Title: Neurospora crassa NCU00867, Hemerythrin-like domain-containing protein [Q7SFG4]

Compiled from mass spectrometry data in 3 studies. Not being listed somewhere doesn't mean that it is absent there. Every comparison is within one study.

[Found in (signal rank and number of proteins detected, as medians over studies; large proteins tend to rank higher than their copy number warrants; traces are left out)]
* mycelium  rank 900 of 3600 (1 study)
* cultured cells  rank 950 of 3200 (2 studies, 460 to 1400)
* conidia  rank 1100 of 3600 (1 study)